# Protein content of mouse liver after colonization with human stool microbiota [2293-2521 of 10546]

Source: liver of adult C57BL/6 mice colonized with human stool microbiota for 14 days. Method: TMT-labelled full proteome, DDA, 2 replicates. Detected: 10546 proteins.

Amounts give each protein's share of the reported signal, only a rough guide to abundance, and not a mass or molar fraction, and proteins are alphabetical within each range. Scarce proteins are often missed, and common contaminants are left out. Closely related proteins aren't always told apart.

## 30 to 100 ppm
Gene	Protein
Abcb10	ATP-binding cassette sub-family B member 10, mitochondrial
Abcb8	Mitochondrial potassium channel ATP-binding subunit
Abhd16a	Phosphatidylserine lipase ABHD16A
Ablim3	Actin-binding LIM protein 3
Abr	Active breakpoint cluster region-related protein
Abraxas2	BRISC complex subunit Abraxas 2
Actl6a	Actin-like protein 6A
Actr1a	Alpha-centractin
Agk	Acylglycerol kinase, mitochondrial
Ahcyl2	Putative adenosylhomocysteinase 3
Ankrd28	Serine/threonine-protein phosphatase 6 regulatory ankyrin repeat subunit A
Apex1	DNA repair nuclease/redox regulator APEX1
Arhgef1	Rho guanine nucleotide exchange factor 1
Armc8	Armadillo repeat-containing protein 8
Asns	Asparagine synthetase [glutamine-hydrolyzing]
Atp2b3	Calcium-transporting ATPase
Atp6v1d	V-type proton ATPase subunit D
Atrx	Transcriptional regulator ATRX
Baiap2l1	BAR/IMD domain-containing adapter protein 2-like 1
Banf1	Barrier-to-autointegration factor
Bcap29	B-cell receptor-associated protein 29
Bcat2	Branched-chain-amino-acid aminotransferase, mitochondrial
Bcl2l13	Bcl-2-like protein 13
Bcr	Breakpoint cluster region protein
Bltp3b	Bridge-like lipid transfer protein family member 3B
C2cd2l	Phospholipid transfer protein C2CD2L
C8a	Complement component C8 alpha chain
C9	Complement component C9
Cap2	Adenylyl cyclase-associated protein 2
Cbx3	Chromobox protein homolog 3
Ccdc124	Coiled-coil domain-containing protein 124
Ccz1	Vacuolar fusion protein CCZ1 homolog
Cd36	Platelet glycoprotein 4
Cdc73	Parafibromin
Cdh1	Cadherin-1
Cdk18	Cyclin-dependent kinase 18
Cela1	Chymotrypsin-like elastase family member 1
Cfi	Complement factor I
Chkb	Choline/ethanolamine kinase
Chmp3	Charged multivesicular body protein 3
Chuk	Inhibitor of nuclear factor kappa-B kinase subunit alpha
Cisd2	CDGSH iron-sulfur domain-containing protein 2
Clpb	Mitochondrial disaggregase
Cobl	Protein cordon-bleu
Cracdl	Capping protein-inhibiting regulator of actin-like
Cstf2	Cleavage stimulation factor subunit 2
Ctnnbl1	Beta-catenin-like protein 1
Ctsa	Lysosomal protective protein
Cyp4f15	Cytochrome P450 CYP4F15
Dag1	Dystroglycan 1
Dctn3	Dynactin subunit 3
Deptor	DEP domain-containing mTOR-interacting protein
Dhx36	ATP-dependent DNA/RNA helicase DHX36
Dkc1	H/ACA ribonucleoprotein complex subunit DKC1
Dlg3	Disks large homolog 3
Dlgap3	Disks large-associated protein 3
Dmd	Dystrophin
Dmxl1	DmX-like protein 1
Dnaja3	DnaJ homolog subfamily A member 3, mitochondrial
Dnmt1	DNA (cytosine-5)-methyltransferase 1
Dock4	Dedicator of cytokinesis protein 4
Dock7	Dedicator of cytokinesis protein 7
Dock9	Dedicator of cytokinesis protein 9
Dpp9	Dipeptidyl peptidase 9
Dpysl3	Dihydropyrimidinase-related protein 3
Dpysl4	Dihydropyrimidinase-related protein 4
Dtx3l	E3 ubiquitin-protein ligase DTX3L
Dync1li2	Cytoplasmic dynein 1 light intermediate chain 2
Ece1	Endothelin-converting enzyme 1
Eef1e1	Eukaryotic translation elongation factor 1 epsilon-1
Eif6	Eukaryotic translation initiation factor 6
Emilin1	EMILIN-1
Enpp1	Ectonucleotide pyrophosphatase/phosphodiesterase family member 1
Ergic3	Endoplasmic reticulum-Golgi intermediate compartment protein 3
Erp29	Endoplasmic reticulum resident protein 29
Etfrf1	Electron transfer flavoprotein regulatory factor 1
Etnk2	Ethanolamine kinase 2
Exoc1	Exocyst complex component 1
Fam234a	Protein FAM234A
Fam83h	Protein FAM83H
Fkbp11	Peptidyl-prolyl cis-trans isomerase FKBP11
Gale	UDP-glucose 4-epimerase
Galns	N-acetylgalactosamine-6-sulfatase
Gas2	Growth arrest-specific protein 2
Gbp7	Guanylate-binding protein 7
Gbp9	Guanylate-binding protein 9
Gjb1	Gap junction beta-1 protein
Gmpr2	GMP reductase 2
Gna11	Guanine nucleotide-binding protein subunit alpha-11
Gna13	Guanine nucleotide-binding protein subunit alpha-13
Gnl3	Guanine nucleotide-binding protein-like 3
Gpkow	G-patch domain and KOW motifs-containing protein
Gprin3	G protein-regulated inducer of neurite outgrowth 3
Hbs1l	HBS1-like protein
Heatr1	HEAT repeat-containing protein 1
Homer1	Homer protein homolog 1
Htatsf1	17S U2 SnRNP complex component HTATSF1
Igtp	Immunity-related GTPase family M protein 3
Ik	Protein Red
Inf2	Inverted formin-2
Ipo4	Importin-4
Ipo9	Importin-9
Kif1c	Kinesin-like protein KIF1C
Kpna6	Importin subunit alpha-7
Lama4	Laminin subunit alpha-4
Lars2	Probable leucine--tRNA ligase, mitochondrial
Letmd1	LETM1 domain-containing protein 1
Llgl2	LLGL scribble cell polarity complex component 2
Lpp	Lipoma-preferred partner homolog
Lrrc40	Leucine-rich repeat-containing protein 40
Lrrc7	Leucine-rich repeat-containing protein 7
Lss	Lanosterol synthase
Macroh2a2	Core histone macro-H2A.2
Mark3	MAP/microtubule affinity-regulating kinase 3
Mcur1	Mitochondrial calcium uniporter regulator 1
Memo1	Protein MEMO1
Mesd	LRP chaperone MESD
Metap1	Methionine aminopeptidase 1
Mgam	Maltase-glucoamylase
Mib1	E3 ubiquitin-protein ligase MIB1
Mlxipl	Carbohydrate-responsive element-binding protein
Mocos	Molybdenum cofactor sulfurase
Mpdz	Multiple PDZ domain protein
Mpp1	55 kDa erythrocyte membrane protein
Mrpl37	Large ribosomal subunit protein mL37
Mrps34	Small ribosomal subunit protein mS34
Mrrf	Ribosome-recycling factor, mitochondrial
Mthfs	5-formyltetrahydrofolate cyclo-ligase
Myof	Myoferlin
Naga	Alpha-N-acetylgalactosaminidase
Naglu	Alpha-N-acetylglucosaminidase
Nat2	Arylamine N-acetyltransferase 2
Nek7	Serine/threonine-protein kinase Nek7
Nfia	Nuclear factor 1 A-type
Niban1	Protein Niban 1
Npc2	NPC intracellular cholesterol transporter 2
Nrxn1	Neurexin-1
Nudcd1	NudC domain-containing protein 1
Nudt21	Cleavage and polyadenylation specificity factor subunit 5
Nudt5	ADP-sugar pyrophosphatase
Otub1	Ubiquitin thioesterase OTUB1
Pcbd2	Pterin-4-alpha-carbinolamine dehydratase 2
Pdcd11	Protein RRP5 homolog
Pdcd4	Programmed cell death protein 4
Pdcd6	Programmed cell death protein 6
Pgap1	GPI inositol-deacylase
Phka1	Phosphorylase b kinase regulatory subunit alpha, skeletal muscle isoform
Phyhd1	Phytanoyl-CoA dioxygenase domain-containing protein 1
Pik3r4	Phosphoinositide 3-kinase regulatory subunit 4
Pip5k1c	Phosphatidylinositol 4-phosphate 5-kinase type-1 gamma
Pkn1	Serine/threonine-protein kinase N1
Plxna4	Plexin-A4
Pmvk	Phosphomevalonate kinase
Ppat	Amidophosphoribosyltransferase
Ppfia2	Liprin-alpha-2
Ppfibp1	Liprin-beta-1
Ppil1	Peptidyl-prolyl cis-trans isomerase-like 1
Ppp1ca	Serine/threonine-protein phosphatase PP1-alpha catalytic subunit
Ppp2r5d	Serine/threonine-protein phosphatase 2A 56 kDa regulatory subunit
Prkra	Interferon-inducible double-stranded RNA-dependent protein kinase activator A
Prpf31	U4/U6 small nuclear ribonucleoprotein Prp31
Pxmp4	Peroxisomal membrane protein 4
Rab43	Ras-related protein Rab-43
Ralgapb	Ral GTPase-activating protein subunit beta
Ran	GTP-binding nuclear protein Ran
Rapgef2	Rap guanine nucleotide exchange factor 2
Rapgef4	Rap guanine nucleotide exchange factor 4
Rbbp4	Histone-binding protein RBBP4
Rbp1	Retinol-binding protein 1
Relch	RAB11-binding protein RELCH
Rnf40	E3 ubiquitin-protein ligase BRE1B
Rras	Ras-related protein R-Ras
Rtn4ip1	NAD(P)H oxidoreductase RTN4IP1, mitochondrial
Rufy1	RUN and FYVE domain-containing protein 1
S100a9	Protein S100-A9
Sae1	SUMO-activating enzyme subunit 1
Safb2	Scaffold attachment factor B2
Sart3	Spliceosome associated factor 3, U4/U6 recycling protein
Scamp1	Secretory carrier-associated membrane protein 1
Sel1l	Protein sel-1 homolog 1
Serpind1	Heparin cofactor 2
Serping1	Plasma protease C1 inhibitor
Sfxn2	Sideroflexin-2
Sigmar1	Sigma non-opioid intracellular receptor 1
Slc12a2	Solute carrier family 12 member 2
Slc12a7	Solute carrier family 12 member 7
Slc32a1	Vesicular inhibitory amino acid transporter
Smap	Small acidic protein
Smap2	Stromal membrane-associated protein 2
Smarca2	SWI/SNF-related matrix-associated actin-dependent regulator of chromatin subfamily A member 2
Smg1	Serine/threonine-protein kinase SMG1
Snrpa1	U2 small nuclear ribonucleoprotein A'
Snrpf	Small nuclear ribonucleoprotein F
Srm	Spermidine synthase
Ssr4	Translocon-associated protein subunit delta
Ssrp1	FACT complex subunit SSRP1
Stab2	Stabilin-2
Stoml2	Stomatin-like protein 2, mitochondrial
Sts	Steryl-sulfatase
Surf4	Surfeit locus protein 4
Sympk	Symplekin
Tbc1d9b	TBC1 domain family member 9B
Tbcb	Tubulin-folding cofactor B
Tial1	Nucleolysin TIAR
Timm9	Mitochondrial import inner membrane translocase subunit Tim9
Tmem38b	Trimeric intracellular cation channel type B
Tmtc3	Protein O-mannosyl-transferase TMTC3
Tmx3	Protein disulfide-isomerase TMX3
Tns2	Tensin-2
Tra2b	Transformer-2 protein homolog beta
Tram1	Translocating chain-associated membrane protein 1
Trappc3	Trafficking protein particle complex subunit 3
Trappc6b	Trafficking protein particle complex subunit 6B
Trim2	Tripartite motif-containing protein 2
U2af2	Splicing factor U2AF 65 kDa subunit
Uaca	Uveal autoantigen with coiled-coil domains and ankyrin repeats
Ubqln2	Ubiquilin-2
Ubr3	E3 ubiquitin-protein ligase UBR3
Uchl5	Ubiquitin carboxyl-terminal hydrolase isozyme L5
Ugt2b35	UDP-glucuronosyltransferase
Usp19	Ubiquitin carboxyl-terminal hydrolase 19
Vps11	Vacuolar protein sorting-associated protein 11 homolog
Vps26a	Vacuolar protein sorting-associated protein 26A
Vps52	Vacuolar protein sorting-associated protein 52 homolog
Vta1	Vacuolar protein sorting-associated protein VTA1 homolog
Wipf2	WAS/WASL-interacting protein family member 2
Wrnip1	ATPase WRNIP1
Ykt6	Synaptobrevin homolog YKT6
Ywhaq	14-3-3 protein theta